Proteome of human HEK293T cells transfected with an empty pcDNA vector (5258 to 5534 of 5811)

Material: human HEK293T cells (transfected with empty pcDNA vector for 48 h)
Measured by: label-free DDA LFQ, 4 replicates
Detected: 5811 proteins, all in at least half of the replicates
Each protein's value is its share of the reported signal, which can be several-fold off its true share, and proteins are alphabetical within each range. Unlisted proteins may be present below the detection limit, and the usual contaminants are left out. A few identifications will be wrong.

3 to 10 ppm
AACS, Acetoacetyl-CoA synthetase
ABCB6, ATP-binding cassette sub-family B member 6
ACOX3, Peroxisomal acyl-coenzyme A oxidase 3
ADGRL3, Adhesion G protein-coupled receptor L3
ALKBH4, Alpha-ketoglutarate-dependent dioxygenase alkB homolog 4
ALKBH7, Alpha-ketoglutarate-dependent dioxygenase alkB homolog 7, mitochondrial
ANKMY2, Ankyrin repeat and MYND domain-containing protein 2
AP3S2, AP-3 complex subunit sigma-2
APOBEC3B, DNA dC->dU-editing enzyme APOBEC-3B
ARAF, Serine/threonine-protein kinase A-Raf
ARFGEF1, Brefeldin A-inhibited guanine nucleotide-exchange protein 1
ARHGAP11A/ARHGAP11B, Rho GTPase-activating protein 11A
ARHGAP19, Rho GTPase-activating protein 19
ARL6, ADP-ribosylation factor-like protein 6
ARMC8, Armadillo repeat-containing protein 8
ASPSCR1, Tether containing UBX domain for GLUT4
BAHD1, Bromo adjacent homology domain-containing 1 protein
BBX, HMG box transcription factor BBX
BCAM, Basal cell adhesion molecule
BMP2K, BMP-2-inducible protein kinase
BRD9, Bromodomain-containing protein 9
C11orf68, UPF0696 protein C11orf68
C19orf25, UPF0449 protein C19orf25
C19orf47, Uncharacterized protein C19orf47
C1orf122, Uncharacterized protein C1orf122
CARD19, Caspase recruitment domain-containing protein 19
CASP6, Caspase-6
CC2D1B, Coiled-coil and C2 domain-containing protein 1B
CDC26, Anaphase-promoting complex subunit CDC26
CENPN, Centromere protein N
CEP85, Centrosomal protein of 85 kDa
CHURC1, Protein Churchill
CNOT6L/CNOT6, CCR4-NOT transcription complex subunit 6-like
COL4A1/COL4A5, Collagen alpha-1(IV) chain
CRBN, Protein cereblon
CREB5, Cyclic AMP-responsive element-binding protein 5
CREBBP, CREB-binding protein
CRELD1, Protein disulfide isomerase CRELD1
CTDP1, RNA polymerase II subunit A C-terminal domain phosphatase
CTU1, Cytoplasmic tRNA 2-thiolation protein 1
CUL7, Cullin-7
CYBC1, Cytochrome b-245 chaperone 1
DDX19B, ATP-dependent RNA helicase DDX19B
DENND10/DENND10P1, DENN domain-containing protein 10
DHRS1, Dehydrogenase/reductase SDR family member 1
DIPK1B, Divergent protein kinase domain 1B
DPH2, 2-(3-amino-3-carboxypropyl)histidine synthase subunit 2
DSCC1, Sister chromatid cohesion protein DCC1
DUS2, tRNA-dihydrouridine(20) synthase [NAD(P)+]-like
ENPP4, Bis(5'-adenosyl)-triphosphatase ENPP4
EXOC6B, Exocyst complex component 6B
FAM120B, Constitutive coactivator of peroxisome proliferator-activated receptor gamma
FAM210B, Protein FAM210B, mitochondrial
FARP2, FERM, ARHGEF and pleckstrin domain-containing protein 2
FASTKD3, FAST kinase domain-containing protein 3, mitochondrial
FKRP, Ribitol 5-phosphate transferase FKRP
FOXRED2, FAD-dependent oxidoreductase domain-containing protein 2
FPGT, Fucose-1-phosphate guanylyltransferase
GATAD1, GATA zinc finger domain-containing protein 1
GNPTG, N-acetylglucosamine-1-phosphotransferase subunit gamma
GTF2H4, General transcription factor IIH subunit 4
GZF1, GDNF-inducible zinc finger protein 1
HDHD2, Haloacid dehalogenase-like hydrolase domain-containing protein 2
HLA-B, HLA class I histocompatibility antigen, B alpha chain
HTD2, Hydroxyacyl-thioester dehydratase type 2, mitochondrial
IGFBP2, Insulin-like growth factor-binding protein 2
IGSF3, Immunoglobulin superfamily member 3
INO80, Chromatin-remodeling ATPase INO80
INPP5K, Inositol polyphosphate 5-phosphatase K
INSR, Insulin receptor
INTS15, Integrator complex subunit 15
INTS6L, Integrator complex subunit 6-like
ITGA1, Integrin alpha-1
KDM5C, Lysine-specific demethylase 5C
KIAA1191, Putative monooxygenase p33MONOX
KLHL15, Kelch-like protein 15
LATS1, Serine/threonine-protein kinase LATS1
LDAH, Lipid droplet-associated hydrolase
LRFN1, Leucine-rich repeat and fibronectin type III domain-containing protein 1
LXN, Latexin
MAP3K20, Mitogen-activated protein kinase kinase kinase 20
MAPKAPK2, MAP kinase-activated protein kinase 2
MBD2, Methyl-CpG-binding domain protein 2
MBTPS2, Membrane-bound transcription factor site-2 protease
MED19, Mediator of RNA polymerase II transcription subunit 19
MFSD5, Molybdate-anion transporter
MIB1, E3 ubiquitin-protein ligase MIB1
MIS18BP1, Mis18-binding protein 1
MLLT3, Protein AF-9
MLST8, Target of rapamycin complex subunit LST8
MMADHC, Cobalamin trafficking protein CblD
MRTFB, Myocardin-related transcription factor B
MT-CYB, Cytochrome b
MT-ND1, NADH-ubiquinone oxidoreductase chain 1
MYO1E, Unconventional myosin-Ie
NAGA, Alpha-N-acetylgalactosaminidase
NDFIP2, NEDD4 family-interacting protein 2
NFATC2IP, NFATC2-interacting protein
NFKBIB, NF-kappa-B inhibitor beta
NUDT2, Bis(5'-nucleosyl)-tetraphosphatase [asymmetrical]
NUFIP1, FMR1-interacting protein NUFIP1
OTUD3, OTU domain-containing protein 3
PAPOLG, Poly(A) polymerase gamma
PAX6, Paired box protein Pax-6
PGGT1B, Geranylgeranyl transferase type-1 subunit beta
PHLDB2, Pleckstrin homology-like domain family B member 2
PIGO, GPI ethanolamine phosphate transferase 3, catalytic subunit
PNMA1, Paraneoplastic antigen Ma1
PNPLA8, Calcium-independent phospholipase A2-gamma
POLR2L, DNA-directed RNA polymerases I, II, and III subunit RPABC5
POLR3G, DNA-directed RNA polymerase III subunit RPC7
POMP, Proteasome maturation protein
PPCDC, Phosphopantothenoylcysteine decarboxylase
PPCS, Phosphopantothenate--cysteine ligase
PRDM2, PR domain zinc finger protein 2
Q6ZSR9, Uncharacterized protein FLJ45252
RABGAP1L, Rab GTPase-activating protein 1-like
RALBP1, RalA-binding protein 1
RAPGEF6/RAPGEF2, Rap guanine nucleotide exchange factor 6
RMND5A, E3 ubiquitin-protein transferase RMND5A
SDHAF1, Succinate dehydrogenase assembly factor 1, mitochondrial
SDK2, Protein sidekick-2
SECISBP2, Selenocysteine insertion sequence-binding protein 2
SEPHS2, Selenide, water dikinase 2
SERPINB1, Leukocyte elastase inhibitor
SH3BGRL2, SH3 domain-binding glutamic acid-rich-like protein 2
SKA3, Spindle and kinetochore-associated protein 3
SLC15A4, Solute carrier family 15 member 4
SLC25A33, Solute carrier family 25 member 33
SLC26A6, Solute carrier family 26 member 6
SLC37A4, Glucose-6-phosphate exchanger SLC37A4
SLC39A11, Zinc transporter ZIP11
SMAD5, Mothers against decapentaplegic homolog 5
SMG7, Nonsense-mediated mRNA decay factor SMG7
SNX11, Sorting nexin-11
SPAG5, Sperm-associated antigen 5
SRGAP2, SLIT-ROBO Rho GTPase-activating protein 2
STK3, Serine/threonine-protein kinase 3
TADA1, Transcriptional adapter 1
TDP2, Tyrosyl-DNA phosphodiesterase 2
TFDP1, Transcription factor Dp-1
TGS1, Trimethylguanosine synthase
TRAF2, TNF receptor-associated factor 2
TRAPPC12, Trafficking protein particle complex subunit 12
TSC2, Tuberin
UQCC6, Ubiquinol-cytochrome c reductase complex assembly factor 6
USP13, Ubiquitin carboxyl-terminal hydrolase 13
USP28, Ubiquitin carboxyl-terminal hydrolase 28
USP3, Ubiquitin carboxyl-terminal hydrolase 3
VPS50, Syndetin
WWP2, NEDD4-like E3 ubiquitin-protein ligase WWP2
ZDHHC13, Palmitoyltransferase ZDHHC13
ZDHHC17, Palmitoyltransferase ZDHHC17
ZEB1, Zinc finger E-box-binding homeobox 1
ZFAND6, AN1-type zinc finger protein 6
ZMYM1, Zinc finger MYM-type protein 1
ZNF740, Zinc finger protein 740

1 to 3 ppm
ACTR3B, Actin-related protein 3B
AEBP2, Zinc finger protein AEBP2
ALG12, Dol-P-Man:Man(7)GlcNAc(2)-PP-Dol alpha-1,6-mannosyltransferase
ARFRP1, ADP-ribosylation factor-related protein 1
ARHGAP21, Rho GTPase-activating protein 21
ARL13B, ADP-ribosylation factor-like protein 13B
ASS1, Argininosuccinate synthase
ATF6, Cyclic AMP-dependent transcription factor ATF-6 alpha
ATG16L1, Autophagy-related protein 16-1
BCL2L2, Bcl-2-like protein 2
BLOC1S1, Biogenesis of lysosome-related organelles complex 1 subunit 1
C5orf22, UPF0489 protein C5orf22
CCNT2, Cyclin-T2
CD302, CD302 antigen
CDS1, Phosphatidate cytidylyltransferase 1
CEP44, Centrosomal protein of 44 kDa
CIAO3, Cytosolic iron-sulfur assembly component 3
CLCN5, H(+)/Cl(-) exchange transporter 5
CNNM2, Metal transporter CNNM2
CNOT8, CCR4-NOT transcription complex subunit 8
CNTN1, Contactin-1
COMMD7, COMM domain-containing protein 7
DCP2, m7GpppN-mRNA hydrolase
DHX40, Probable ATP-dependent RNA helicase DHX40
DNAJB2, DnaJ homolog subfamily B member 2
DOCK1, Dedicator of cytokinesis protein 1
DPH1, 2-(3-amino-3-carboxypropyl)histidine synthase subunit 1
FAM83H, Protein FAM83H
FAS, Tumor necrosis factor receptor superfamily member 6
FBXO11, F-box only protein 11
FBXO30, F-box only protein 30
FCHO2, F-BAR domain only protein 2
FGFR1/FGFR3, Fibroblast growth factor receptor 1
FNTB, Protein farnesyltransferase subunit beta
GMEB2, Glucocorticoid modulatory element-binding protein 2
GON7, EKC/KEOPS complex subunit GON7
HERC4, Probable E3 ubiquitin-protein ligase HERC4
HIF1AN, Hypoxia-inducible factor 1-alpha inhibitor
HOXB6, Homeobox protein Hox-B6
IFIT5, Interferon-induced protein with tetratricopeptide repeats 5
ING3, Inhibitor of growth protein 3
INPP5A, Inositol polyphosphate-5-phosphatase A
ITFG1, T-cell immunomodulatory protein
JADE3, Protein Jade-3
KDM6A, Lysine-specific demethylase 6A
KHDC4, KH homology domain-containing protein 4
KLRG2, Killer cell lectin-like receptor subfamily G member 2
KMT2B, Histone-lysine N-methyltransferase 2B
LDB1, LIM domain-binding protein 1
LEF1, Lymphoid enhancer-binding factor 1
LRRC41, Leucine-rich repeat-containing protein 41
MAD2L1BP, MAD2L1-binding protein
MAGEB2, Melanoma-associated antigen B2
MED10, Mediator of RNA polymerase II transcription subunit 10
MED12, Mediator of RNA polymerase II transcription subunit 12
MINDY3, Ubiquitin carboxyl-terminal hydrolase MINDY-3
MOCS2, Molybdopterin synthase catalytic subunit
MOSPD1, Motile sperm domain-containing protein 1
MSL3/MSL3B, MSL complex subunit 3
NAGPA, N-acetylglucosamine-1-phosphodiester alpha-N-acetylglucosaminidase
NCOR2, Nuclear receptor corepressor 2
NKX2-4, Homeobox protein Nkx-2.4
OIP5, Protein Mis18-beta
OSBPL6, Oxysterol-binding protein-related protein 6
PATJ, InaD-like protein
PCNX4, Pecanex-like protein 4
PEAK1, Inactive tyrosine-protein kinase PEAK1
PEX10, Peroxisome biogenesis factor 10
PIGA, Phosphatidylinositol N-acetylglucosaminyltransferase subunit A
PLPP1, Phospholipid phosphatase 1
POLR3K, DNA-directed RNA polymerase III subunit RPC10
PPM1D, Protein phosphatase 1D
PRDM10, PR domain zinc finger protein 10
PRELID1, PRELI domain-containing protein 1, mitochondrial
PSEN2, Presenilin-2
PTCD2, Pentatricopeptide repeat-containing protein 2, mitochondrial
RAD51C, DNA repair protein RAD51 homolog 3
RAF1/BRAF, RAF proto-oncogene serine/threonine-protein kinase
RAPH1, Ras-associated and pleckstrin homology domains-containing protein 1
RELCH, RAB11-binding protein RELCH
REPIN1, DNA-binding protein REPIN1
RMC1, Regulator of MON1-CCZ1 complex
RPTOR, Regulatory-associated protein of mTOR
SALL2, Sal-like protein 2
SASS6, Spindle assembly abnormal protein 6 homolog
SDHAF2, Succinate dehydrogenase assembly factor 2, mitochondrial
SESN2, Sestrin-2
SIKE1, Suppressor of IKBKE 1
SIRT2, NAD-dependent protein deacetylase sirtuin-2
SIRT6, NAD-dependent protein deacylase sirtuin-6
SKA1, SKA complex subunit 1
SMAGP, Small cell adhesion glycoprotein
SPARC, SPARC
SPINT2, Kunitz-type protease inhibitor 2
SPOP, Speckle-type POZ protein
SULT1A1/SULT1A2, Sulfotransferase 1A1
SVIP, Small VCP/p97-interacting protein
TAF1C, TATA box-binding protein-associated factor RNA polymerase I subunit C
TAF7, Transcription initiation factor TFIID subunit 7
TBK1, Serine/threonine-protein kinase TBK1
THTPA, Thiamine-triphosphatase
TLCD1, TLC domain-containing protein 1
TMEM168, Transmembrane protein 168
TMEM186, Transmembrane protein 186
TOR2A, Torsin-2A
TRAPPC8, Trafficking protein particle complex subunit 8
TRMT10A, tRNA methyltransferase 10 homolog A
TTC14, Tetratricopeptide repeat protein 14
TUBGCP4, Gamma-tubulin complex component 4
UBE2B, Ubiquitin-conjugating enzyme E2 B
USP6NL, USP6 N-terminal-like protein
USP8, Ubiquitin carboxyl-terminal hydrolase 8
VPS41, Vacuolar protein sorting-associated protein 41 homolog
VPS52, Vacuolar protein sorting-associated protein 52 homolog
XIAP, E3 ubiquitin-protein ligase XIAP
YJU2B, Probable splicing factor YJU2B
ZBTB11, Zinc finger and BTB domain-containing protein 11
ZFP36L2, mRNA decay activator protein ZFP36L2
ZNF445, Zinc finger protein 445
ZNF746, Zinc finger protein 746